## Streptomyces coelicolor SCO5535 Carboxyl transferase

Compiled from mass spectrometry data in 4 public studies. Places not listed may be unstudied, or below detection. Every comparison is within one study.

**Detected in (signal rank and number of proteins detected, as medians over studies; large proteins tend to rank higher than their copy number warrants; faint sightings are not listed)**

cultured cells [no. 480 of 1900 (4 studies, 280 to 1000)]

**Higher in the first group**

M1152 vs M145 at 33 h after inoculation — mycelium of Streptomyces coelicolor M1152 from batch fermentations vs mycelium of Streptomyces coelicolor M145 from batch fermentations — 1.8-fold (n=3)
strain 8H1B vs wild type — Streptomyces coelicolor colonies grown on SFM agar — 3.4-fold (n=3)
strain 9H1B vs wild type — Streptomyces coelicolor colonies grown on SFM agar — 3.1-fold (n=3)

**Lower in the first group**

41 h vs 29 h after inoculation (after vs before phosphate depletion) — mycelium of Streptomyces coelicolor M145 from batch fermentations — 1.5-fold (n=3)